Lmod1 Leiomodin-1, Rattus norvegicus

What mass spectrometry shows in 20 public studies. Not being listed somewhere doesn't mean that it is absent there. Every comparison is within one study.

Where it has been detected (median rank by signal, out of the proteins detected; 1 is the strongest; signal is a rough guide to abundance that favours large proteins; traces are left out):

- colon — no. 450 of 1800 (1 study)
- bone marrow mesenchymal stromal cells — no. 1600 of 7300 (1 study)
- prostate — no. 1300 of 3900 (1 study)
- lung — no. 1800 of 5100 (3 studies, 1800 to 3300)
- neurointermediate lobe of pituitary — no. 2200 of 7400 (2 studies, 1600 to 2800)
- cardiomyocyte-neuron co-culture — no. 1300 of 2500 (1 study)
- primitive heart tube — no. 2300 of 7100 (1 study)
- lateral septum — no. 2000 of 3800 (1 study)
- heart — no. 2500 of 5400 (4 studies, 1500 to 4100)
- cardiomyocytes — no. 2600 of 5500 (1 study)
- submandibular gland — no. 2700 of 4700 (1 study)
- skeletal muscle — no. 2300 of 3400 (1 study)
- Sertoli cells — no. 2700 of 4400 (1 study)
- testis — no. 3400 of 5600 (1 study)

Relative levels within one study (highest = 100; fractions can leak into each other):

- lung 100, skeletal muscle 56, testis 38, kidney 12

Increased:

- neonatal rat ventricular myocytes in culture | Tbx18 transduction vs GFP transduction | 3.5× (n=5)

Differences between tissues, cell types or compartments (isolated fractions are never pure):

- Rattus norvegicus | lung vs kidney | 7.8× higher (n=4)
- Rattus norvegicus | leg muscle vs kidney | 5.2× higher (n=4)

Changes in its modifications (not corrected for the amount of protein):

- S503 phosphorylation (A0A0G2K0D3): kidney of Wistar rats | cyclosporine A (3 days) vs saline vehicle | 2.5× higher (n=4)
- S503 phosphorylation (A0A0G2K0D3): kidney of Wistar rats | cyclosporine A (3 weeks) vs saline vehicle | 2.5× higher (n=4)
- S503 phosphorylation (A0A0G2K0D3): kidney of Wistar rats | tacrolimus vs DMSO/PEG vehicle | 4× higher (n=5)